**Sus scrofa STK39 – non-specific serine/threonine protein kinase**

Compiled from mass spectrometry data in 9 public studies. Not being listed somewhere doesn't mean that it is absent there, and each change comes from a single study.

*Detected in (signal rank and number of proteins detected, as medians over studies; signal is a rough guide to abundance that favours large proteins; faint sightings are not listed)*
• peripheral blood mononuclear cells: rank 1100 of 2800 (1 study)
• pancreatic ductal organoids: rank 1900 of 8300 (1 study)
• cerebral cortex: rank 1600 of 4600 (1 study)
• vocal fold: rank 1000 of 1600 (1 study)
• oocytes: rank 1100 of 1700 (1 study)
• proximal colon: rank 1600 of 3500 (1 study)
• caudate nucleus: rank 2000 of 5100 (1 study)
• stomach pylorus: rank 1700 of 3000 (1 study)
• pancreas: rank 2600 of 6500 (2 studies, 1400 to 3900)
• cecum: rank 2100 of 3500 (1 study)
• pituitary gland: rank 2900 of 6400 (1 study)
• ileum: rank 2200 of 3300 (1 study)